== Copper chaperone for superoxide dismutase (Ccs) in Mus musculus ==

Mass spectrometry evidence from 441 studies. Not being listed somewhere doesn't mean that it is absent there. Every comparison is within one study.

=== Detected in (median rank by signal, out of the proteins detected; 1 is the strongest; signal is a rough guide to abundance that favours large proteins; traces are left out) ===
bone marrow-derived dendritic cells [#240 of 3200 (1 study)]
posterior presomitic mesoderm [#550 of 7400 (1 study)]
induced regulatory T cells [#510 of 3800 (1 study)]
anterior presomitic mesoderm [#1000 of 7500 (1 study)]
somites [#1100 of 7500 (1 study)]
nucleus pulposus [#840 of 4300 (1 study)]
saliva [#710 of 2700 (1 study)]
bEnd.3 cells [#1000 of 5300 (2 studies, 670 to 1300)]
BV-2 cells [#1100 of 6000 (3 studies, 990 to 1800)]
pluripotent stem cells [#1300 of 7000 (1 study)]
spinal cord stem cell cultures [#1400 of 7700 (1 study)]
immortalized bone marrow-derived macrophages [#1100 of 4400 (5 studies, 760 to 1600)]
glomerulus [#1400 of 6300 (3 studies, 1400 to 3100)]
liver [#1200 of 4800 (86 studies, middle half 1100 to 1700)]
kidney tubules [#1500 of 6100 (2 studies, 1400 to 1600)]
spinal cord neural stem cells [#1500 of 5400 (1 study)]
aorta [#1300 of 4200 (2 studies, 160 to 2400)]
sublingual gland [#1300 of 3900 (1 study)]
cortex [#1700 of 6700 (1 study)]
testis [#1600 of 5500 (8 studies, middle half 1400 to 2100)]
intestinal crypts [#1400 of 4100 (1 study)]
mast cells [#1800 of 6600 (1 study)]
pancreas [#1900 of 7400 (2 studies, 1800 to 2000)]
pancreatic epithelial cells [#1600 of 5400 (1 study)]
C2C12 myotubes [#1300 of 3600 (1 study)]
CGR8 cells [#1700 of 6000 (1 study)]
pancreatic cancer cells [#1900 of 7100 (1 study)]
kidney [#1700 of 5700 (17 studies, middle half 1600 to 2300)]
liver endothelial cells [#1500 of 4100 (1 study)]
RAW264.7 cells [#1700 of 5300 (3 studies, 1400 to 3000)]
submandibular gland [#1400 of 3900 (1 study)]
muscle-tendon junction [#1400 of 3400 (1 study)]
jejunum [#2100 of 7600 (2 studies, 1600 to 2600)]
small cell lung cancer cells [#1800 of 5700 (1 study)]
primary hepatocytes [#1700 of 4900 (2 studies, 1200 to 2200)]
prostate [#1400 of 3100 (2 studies, 1300 to 1400)]
kidney glomerulus [#2300 of 8800 (1 study)]
Ba/F3 cells [#1700 of 4900 (3 studies, 1000 to 2300)]
lens fiber cells [#1200 of 2300 (1 study)]
hepatocytes [#1800 of 5300 (4 studies, 680 to 2700)]
lung adenocarcinoma cells [#1900 of 5500 (1 study)]
round spermatids [#2000 of 6100 (2 studies, 1500 to 2500)]
skin fibroblasts [#1900 of 5400 (1 study)]
ovary [#2200 of 6900 (2 studies, 1800 to 2500)]
AML12 cells [#1700 of 4100 (3 studies, 1600 to 1700)]
cancer-associated fibroblasts [#2000 of 5500 (1 study)]
stomach [#2400 of 7700 (3 studies, 2200 to 2800)]
Hepa 1-6 cells [#2100 of 6100 (2 studies, 1700 to 2600)]
femur [#2200 of 6200 (1 study)]
T cells [#2100 of 5700 (2 studies, 1700 to 2400)]
macrophages [#2100 of 5500 (2 studies, 2000 to 2100)]
visceral adipose tissue [#2200 of 6300 (2 studies, 1000 to 3400)]
CD4+ T cells [#2400 of 7100 (7 studies, 1100 to 4200)]
spinal cord [#2100 of 5400 (2 studies, 1700 to 2400)]
adipose tissue [#2300 of 6500 (1 study)]
oocytes [#1700 of 3700 (3 studies, 1600 to 1800)]
subcutaneous adipose tissue [#2200 of 6200 (2 studies, 1400 to 3100)]
morula [#1900 of 4300 (2 studies, 1200 to 2500)]
late 1-cell embryo [#2100 of 5200 (2 studies, 2000 to 2200)]
small intestine [#2200 of 6000 (2 studies, 1800 to 2700)]
large intestine [#2500 of 7300 (1 study)]
colon [#2600 of 8200 (4 studies, 2300 to 4000)]
pelvis [#2300 of 6100 (1 study)]
J774A.1 cells [#2300 of 5900 (1 study)]
spleen [#2600 of 7800 (8 studies, middle half 2300 to 3100)]
MII oocytes [#2100 of 5200 (2 studies, 2000 to 2200)]
forearm bone [#2400 of 6400 (1 study)]
CD8+ T cells [#2400 of 6600 (13 studies, middle half 2000 to 3800)]
NCU10K cells [#1800 of 3600 (1 study)]
subcutaneous white adipose tissue [#2400 of 6100 (3 studies, 2300 to 2900)]
BMA3.1A7 cells [#2300 of 5500 (1 study)]
calvarial osteoblasts [#2100 of 4800 (1 study)]
reticulocytes [#1400 of 2000 (1 study)]
mammary tumor cells [#1600 of 2700 (1 study)]
muscle [#1800 of 3500 (1 study)]
Paneth cells [#2100 of 4600 (1 study)]
cortical neurons [#2600 of 6900 (3 studies, 2400 to 3800)]
pancreatic cancer organoids [#2200 of 5100 (1 study)]
sciatic nerve [#2500 of 6700 (4 studies, 1400 to 3800)]
hepatoma cells [#2900 of 8600 (1 study)]
Paneth cells (Mus musculus with Salmonella enterica) [#2100 of 4600 (1 study)]
brown adipose tissue [#2400 of 5600 (6 studies, 1900 to 2700)]
GT1-7 cells [#1900 of 3700 (1 study)]
gonadal adipose tissue [#2500 of 6400 (1 study)]
immortalized macrophages [#1900 of 3400 (2 studies, 690 to 3000)]
lens [#1800 of 3100 (2 studies, 1700 to 1900)]
hypothalamus [#2600 of 6700 (4 studies, 2400 to 4000)]
paw skin [#2700 of 6900 (2 studies, 2000 to 3300)]
AML cells [#2400 of 5600 (1 study)]
intestine [#2500 of 6000 (4 studies, 1300 to 3000)]
podocytes [#2800 of 7400 (1 study)]
embryonic stem cells [#2300 of 5000 (20 studies, middle half 1800 to 2700)]
thymus [#2900 of 7900 (2 studies, 2200 to 3600)]
epididymal white adipose tissue [#2600 of 6200 (3 studies, 2500 to 3400)]
IMG microglial cells [#2900 of 7700 (2 studies, 2600 to 3300)]
thoracic aorta [#3000 of 7900 (1 study)]
cytotoxic T cells [#2700 of 6600 (5 studies, 2300 to 3100)]
gonadal white adipocytes [#2900 of 7600 (1 study)]
activated CD4+ T cells [#2300 of 4600 (2 studies, 2100 to 2400)]
bone marrow-derived macrophages [#2700 of 6200 (8 studies, middle half 2400 to 2900)]
left ventricle [#2400 of 4900 (4 studies, 2100 to 2700)]
late 2-cell embryo [#2500 of 5200 (2 studies, 1900 to 3100)]
embryonic fibroblasts [#2800 of 6400 (19 studies, middle half 2000 to 3600)]
quadriceps muscle [#2300 of 4200 (2 studies, 2000 to 2500)]
lung [#2800 of 6600 (11 studies, middle half 2600 to 3100)]
tendon [#2100 of 3600 (1 study)]
right ventricle [#2500 of 4900 (3 studies, 2200 to 2800)]
intestinal organoids [#2600 of 5300 (2 studies, 2000 to 3200)]
reprogrammed hepatocytes [#2200 of 3800 (1 study)]
T-cell blasts [#2300 of 4100 (1 study)]
naive CD4+ T cells [#2300 of 4200 (2 studies, 2300 to 2400)]
B16-F10 cells [#3100 of 7400 (1 study)]
lymph node T cells [#3000 of 7000 (1 study)]
activated splenocytes [#2600 of 5000 (1 study)]
skeletal muscle [#2400 of 4200 (6 studies, 1100 to 3000)]
Hoxb8-derived macrophages [#2600 of 5100 (2 studies, 2000 to 3200)]
neuroblastoma tumor [#3300 of 8200 (2 studies, 2100 to 4600)]
tibialis anterior muscle [#2000 of 3000 (1 study)]
gastrocnemius muscle [#2500 of 4700 (2 studies, 2400 to 2700)]
cortical thymic epithelial cells [#2000 of 2900 (1 study)]
heart [#2600 of 4800 (15 studies, middle half 2200 to 2800)]
Th17 cells [#2900 of 6000 (1 study)]
bone marrow [#3300 of 7600 (2 studies, 3200 to 3300)]
olfactory bulb [#2300 of 3600 (1 study)]
muscle stem cells [#2900 of 5900 (2 studies, 2500 to 3300)]
iKras PDAC cells [#2700 of 5100 (1 study)]
retinal progenitor cells [#2600 of 4700 (1 study)]
NIH-3T3 cells [#2700 of 5300 (4 studies, 2400 to 3700)]
heart left ventricle [#2700 of 5000 (3 studies, 2600 to 3400)]
tenocytes [#3000 of 6200 (1 study)]
microglia [#3000 of 6100 (8 studies, middle half 2800 to 3200)]
soleus muscle [#2700 of 5000 (3 studies, 1900 to 3100)]
hematopoietic progenitor cells [#3100 of 6600 (1 study)]
intestinal epithelial cells [#3300 of 7300 (1 study)]
spleen T cells [#2200 of 3300 (1 study)]
blastocyst [#2800 of 5200 (2 studies, 2400 to 3100)]
dentate gyrus [#2700 of 4700 (1 study)]
calvaria [#2600 of 4600 (1 study)]
neural stem cells [#3100 of 6500 (2 studies, 2700 to 3600)]
full-grown oocytes [#2300 of 3400 (1 study)]
pancreatic islets [#3000 of 5900 (3 studies, 2400 to 3300)]
spermatocytes [#3300 of 7000 (1 study)]
mIMCD3 cells [#2900 of 5400 (1 study)]
spermatogonia [#3400 of 7300 (1 study)]
retina [#3100 of 6100 (5 studies, 2000 to 4900)]
cortical astrocytes [#3200 of 6500 (1 study)]
hippocampus [#3000 of 5500 (11 studies, middle half 2500 to 3600)]
blood basophils [#2500 of 3700 (1 study)]
cerebellum [#3200 of 6000 (5 studies, 2400 to 4300)]
cerebral cortex [#3400 of 6600 (9 studies, middle half 2800 to 3800)]
cortical cultures [#2700 of 4200 (1 study)]
nucleus accumbens [#3100 of 5400 (1 study)]
natural killer cells [#2900 of 4600 (1 study)]
cultured microglia [#3500 of 7000 (1 study)]
MEF cells [#3000 of 5100 (1 study)]
thalamus [#4000 of 8800 (1 study)]
peritoneal mast cells [#2900 of 4700 (1 study)]
astrocytes [#3500 of 6800 (2 studies, 3100 to 3900)]
cardiac outflow tract [#3400 of 6200 (1 study)]
MutuDC cells [#3400 of 6400 (1 study)]
Th2 cells [#3600 of 7200 (2 studies, 3200 to 4000)]
brain [#3500 of 6800 (18 studies, middle half 3100 to 3900)]
gastruloids [#3000 of 5000 (1 study)]
liver sinusoidal endothelial cells [#3500 of 6500 (1 study)]
preCFU-E bone marrow progenitors [#2900 of 4400 (1 study)]
neocortex [#3100 of 5100 (1 study)]
right atrium [#3200 of 5500 (2 studies, 3000 to 3500)]
splenic red pulp macrophages [#3500 of 6400 (1 study)]
cortical cultures (Mus musculus with Human alphaherpesvirus 1) [#2800 of 4100 (1 study)]
bone marrow inflammatory monocytes [#3600 of 6700 (1 study)]
C2C12 cells [#3400 of 6100 (2 studies, 2100 to 4800)]
small intestine epithelium [#3100 of 4900 (1 study)]
N9 microglia [#3600 of 6300 (1 study)]
dorsal root ganglion [#4300 of 8800 (2 studies, 3400 to 5200)]
γδT17 cells [#3600 of 6100 (1 study)]
spinal cord macrophages [#4200 of 8400 (1 study)]
glomeruli [#4600 of 9700 (1 study)]
forebrain excitatory neurons [#3200 of 4700 (1 study)]
left atrium [#3400 of 5300 (2 studies, 3300 to 3500)]
B16 cells [#3500 of 5600 (1 study)]
fibroblasts [#4300 of 7900 (1 study)]
LM3 cells [#3700 of 5800 (1 study)]
NSC-34 cells [#4000 of 6300 (1 study)]
peritoneal macrophages [#4100 of 6800 (1 study)]
primary neurons [#4800 of 9200 (1 study)]
colon epithelial cells [#3800 of 5800 (2 studies, 3200 to 4500)]
LLC cells [#3800 of 5500 (1 study)]
prefrontal cortex [#4200 of 6400 (1 study)]
proximal colon [#4100 of 5900 (1 study)]
blood progenitor cells [#4800 of 8300 (1 study)]
ML-1 cells [#4500 of 7000 (1 study)]
activated B cells [#5000 of 7800 (2 studies, 4600 to 5500)]
embryo head [#5100 of 7400 (1 study)]
striatum [#5400 of 8300 (2 studies, 5000 to 5900)]

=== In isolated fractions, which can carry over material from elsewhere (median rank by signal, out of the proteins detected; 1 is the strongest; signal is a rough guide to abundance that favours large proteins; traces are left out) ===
hippocampus, synaptosomes [#740 of 5000 (1 study)]
liver, extracellular matrix [#610 of 2800 (1 study)]
cancer-associated fibroblasts, culture medium [#720 of 3400 (1 study)]
liver, post-nuclear supernatant [#760 of 3800 (1 study)]
mesothelial cells, cytosol [#860 of 4200 (1 study)]
small intestinal epithelial cells, cytosol [#1200 of 4900 (1 study)]
bone marrow, cytoplasm [#1800 of 7300 (1 study)]
liver, cytoplasm [#2000 of 6600 (1 study)]

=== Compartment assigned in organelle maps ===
cytoplasm [liver]

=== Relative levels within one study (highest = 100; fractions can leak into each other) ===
liver 100, kidney 54, brain 28
BV-2 cells 100, microglia 41, cultured microglia 21
liver 100, kidney 64, brain 30
liver 100, kidney 75, small intestine 27, stomach 21, down to brain 12
sciatic nerve 100, paw skin 54, dorsal spinal cord 37, dorsal root ganglion 28
posterior presomitic mesoderm 100, anterior presomitic mesoderm 50, somites 42
fractions of 4T1 cells: large extracellular vesicles 100, blebbisomes 73, 2800 g pellet 68, motile vesicles 67, down to small extracellular vesicles 47

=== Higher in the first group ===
primary B cells from mouse lymph nodes, activated in culture; LPS + IL-4 stimulation vs naive: 2.2-fold (n=3)
primary B cells from mouse lymph nodes; activated vs naive: 3.6-fold (n=3)
B cells purified from lymph nodes of adult C57BL/6 mice; anti-CD40 (40 h) vs naive: 2.2-fold (n=3)
B cells purified from lymph nodes of adult C57BL/6 mice; anti-CD40 + IL-4 (40 h) vs naive: 3.2-fold (n=3)
B cells purified from lymph nodes of adult C57BL/6 mice; anti-IgM (40 h) vs naive: 2.3-fold (n=3)
B cells purified from lymph nodes of adult C57BL/6 mice; anti-IgM + anti-CD40 (40 h) vs naive: 3-fold (n=3); this study has 2 more such comparisons
cerebellum of 10-day-old mice; Pex2 knockout vs control: 1.8-fold (n=5)
cerebral cortex of 10-day-old mice; Pex2 knockout vs control: 1.6-fold (n=5)
mouse embryonic stem cell-derived gastruloids; 96 h vs 0 h: 1.6-fold (n=3)
mouse embryonic stem cell-derived gastruloids; 120 h vs 0 h: 1.7-fold (n=3)
medium conditioned for 24 h by gonadal white adipose tissue adipocytes from high-fat-diet-fed mice; medium from Atg7 knockout adipocytes vs medium from wild type adipocytes, both on high-fat diet: 2.2-fold (n=4)
ultrapure mitochondria isolated from hearts of 17-week-old mice; Ssbp1 knockout vs control: 1.5-fold (n=5)
mini-gut organoids grown from mouse Lgr5+ intestinal stem cells in Matrigel; differentiated enterocyte-like state (Wnt inhibition with IWP-2) vs crypt-like state (Wnt stimulation with CHIR99021): 2.9-fold (n=3)
mini-gut organoids grown in Matrigel from mouse Lgr5+ intestinal stem cells; differentiated (Wnt inhibition, IWP-2) vs crypt-like (Wnt stimulation, CHIR99021): 2.8-fold (n=3)
kidney of C57BL/6J mice; 4 weeks vs 1 week of age: 1.5-fold (n=10)
liver of C57BL/6N-background mice; Apc/Smad4 intestinal cancer cachexia vs wild-type littermates, females: 1.5-fold (n=2)
quiescent primary lung fibroblasts from mice, grown to confluence in culture; 32 °C vs 37 °C, both in 350 mOsm/l medium: 1.9-fold (n=2)
mouse EO771.ML1 mammary tumour cells; tetrathiomolybdate (48 h) vs untreated: 1.8-fold
sorted male germ cells from mouse testis; early diplotene vs late pachytene spermatocytes: 2.3-fold (n=3)

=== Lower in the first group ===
splenic follicular B cells from mice, sorted and activated in culture with anti-IgM and IL-4 for 24 h; Myc knockout vs control: 1.6-fold (n=3)
primary CD4+ T cells from mice transduced with a Foxk1 vector vs primary CD4+ T cells from mice transduced with an empty vector; FOXK1 overexpression vs empty vector, both activated with CD3/CD28 for 24 h: 1.5-fold (n=4)
primary CD4+ T cells from mice transduced with a Foxk1 vector vs primary CD4+ T cells from mice transduced with an empty vector; FOXK1 overexpression vs empty vector, both activated with CD3/CD28 for 48 h: 1.7-fold (n=4)
primary CD4+ T cells from mice transduced with an empty vector; CD3/CD28 activation for 24 h vs non-stimulated, empty vector: 1.5-fold (n=4)
primary CD4+ T cells from mice transduced with an empty vector; CD3/CD28 activation for 48 h vs non-stimulated, empty vector: 2.2-fold (n=4)
EpCAM+ colonic epithelial cells sorted from distal colon of C57BL/6 mice; wild-type C. rodentium-attached cells (6 dpi) vs uninfected: 2.2-fold (n=3)
EpCAM+ colonic epithelial cells sorted from distal colon of C57BL/6 mice; CRM12 C. rodentium-attached cells (6 dpi) vs uninfected: 1.7-fold (n=3)
mouse embryonic fibroblasts and early iPSC colonies during reprogramming with Yamanaka factors; CYLD-deficient vs wild-type, day 4 of reprogramming: 2.1-fold (n=3)
mouse embryonic stem cells (E14TG2a) differentiated towards epiblast-like cells; 48 h of epiblast-like cell induction vs untreated: 1.5-fold (n=4)
mouse embryonic stem cells (E14TG2a) differentiated towards epiblast-like cells; 72 h of epiblast-like cell induction vs untreated: 1.6-fold (n=4)
mouse E14Tg2a embryonic stem cells; 2iL to serum/LIF for 3 days vs 2iL: 1.6-fold (n=3)
immortalized bone-marrow-derived macrophages from mice; Pam3CSK4 (100 ng/mL, 6 h) vs untreated: 1.9-fold (n=3)
immortalized bone-marrow-derived macrophages from mice; Pam3CSK4 priming then transfected Kdo2-lipid A vs untreated: 2.5-fold (n=3)
intestinal epithelial cells isolated from the colon of mice; wild-type Citrobacter rodentium infection vs uninfected: 1.4-fold (n=2)
mitochondria isolated from liver of adult C3H/HeJ mice; DEN-induced tumor vs saline-treated liver: 10-fold (n=8)
mitochondria isolated from liver of adult C3H/HeJ mice; DEN-induced tumor vs nontumor tissue of DEN-treated mice: 7.9-fold (n=9)
liver of BALB/c nude mice; SEKI melanoma xenograft cachexia vs tumour-free controls, females: 1.4-fold (n=2)
quiescent primary lung fibroblasts from mice, grown to confluence in culture; 450 mOsm/l medium vs 350 mOsm/l control, both at 37 °C: 1.4-fold (n=2)
mouse embryonic fibroblast (MEF) cells; osmotic stress (sucrose 450 mosm/L, 24 h) vs control medium, both Bpgm knockdown: 3.5-fold (n=5)
oocytes isolated from mouse ovaries; postnatal day 5 vs day 2: 4.2-fold (n=6)
proximal colon of mice; treated vs untreated: 1.8-fold (n=8)
right ventricle of mice; Pkp2 conditional knockout vs control: 1.6-fold (n=5)
testis of 11-month-old male mice; human aromatase overexpression (AROM+) vs wild type: 1.6-fold (n=3)

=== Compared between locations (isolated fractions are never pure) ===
extracellular vesicles from mouse 4T1 breast cancer cells; MoVes vs small EVs: 1.6-fold higher (n=3)
extracellular vesicles from mouse 4T1 breast cancer cells; MoVes vs large EVs: 1.6-fold lower (n=3)
Mus musculus; kidney vs brain: 1.9-fold higher (n=2)
Mus musculus; kidney vs brain: 2.1-fold higher (n=2)
Mus musculus nuclear extract; kidney vs liver, ZT10: 3.1-fold lower (n=3)
heart tissue of mice; left atrium vs left ventricle: 1.6-fold lower (n=3)
Mus musculus; liver vs brain: 3.6-fold higher (n=2)
Mus musculus; liver vs brain: 3.3-fold higher (n=2)
Mus musculus nuclear extract; lung vs liver, ZT7: 2.3-fold lower (n=3)
Mus musculus nuclear extract; lung vs liver, ZT10: 6.8-fold lower (n=3)
Mus musculus; posterior PSM vs anterior PSM: 2.3-fold higher (n=3)
heart tissue of mice; right atrium vs right ventricle: 1.6-fold lower (n=3)
Mus musculus T-cell blasts; TIS vs parental cell lysate: 1.9-fold higher (n=3)
Mus musculus T-cell blasts; exosomes vs parental cell lysate: 3.3-fold higher (n=3)
Mus musculus T-cell blasts; CD8+ vs CD4+ T-cell blast lysate: 2.3-fold lower (n=3)
soleus muscle of mice, dissected into parts; tendon vs central muscle: 2.4-fold lower (n=4)

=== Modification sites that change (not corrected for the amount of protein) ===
S267 phosphorylation (Q9WU84): mouse 3T3-L1 adipocytes differentiated in culture; chronic insulin vs untreated, both insulin-stimulated: 2-fold lower (n=4)
S267 phosphorylation (Q9WU84): mouse 3T3-L1 adipocytes differentiated in culture; TNF vs untreated, both insulin-stimulated: 1.5-fold lower (n=4)
S267 phosphorylation (Q9WU84): mouse 3T3-L1 adipocytes differentiated in culture; dexamethasone vs untreated, both unstimulated: 1.7-fold higher (n=4)
S267 phosphorylation (Q9WU84): mouse Ba/F3 pro-B cells expressing JAK2; EPO vs untreated, wild-type JAK2: 3-fold higher (n=4)
S267 phosphorylation (Q9WU84): mouse Ba/F3 pro-B cells expressing JAK2; ruxolitinib and EPO vs EPO alone, wild-type JAK2: 2.2-fold lower (n=4)
S267 phosphorylation (Q9WU84): liver of mice; long-acting glucagon analogue vs vehicle, chow diet: 2.5-fold higher (n=4)
S267 phosphorylation (Q9WU84): muscle bundles of mice; compound 258 (2 h) vs vehicle (2 h): 7.6-fold higher (n=5)
S267 phosphorylation (Q9WU84): muscle bundles of mice; compound 258 (30 min) vs vehicle (30 min): 10-fold higher (n=5)